# U1 small nuclear ribonucleoprotein C (At4g03120), Arabidopsis thaliana

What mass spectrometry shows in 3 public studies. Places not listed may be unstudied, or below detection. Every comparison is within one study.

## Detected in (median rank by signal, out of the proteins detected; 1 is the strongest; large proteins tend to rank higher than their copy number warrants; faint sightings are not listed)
  seedling: no. 3600 of 6800 (1 study)
  whole plant: no. 4500 of 8300 (2 studies, 4200 to 4800)

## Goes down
  Arabidopsis thaliana Col-0 plants | nitrogen starvation vs control with nitrogen | 3.6x (n=4)
  Arabidopsis thaliana plants | nitrogen starvation vs control with nitrogen, in atg5 knockout | quantified only in atg5 control (n=4)
  Arabidopsis thaliana plants | nitrogen starvation vs control with nitrogen, in atg8 nine-gene mutant | 2.5x (n=4)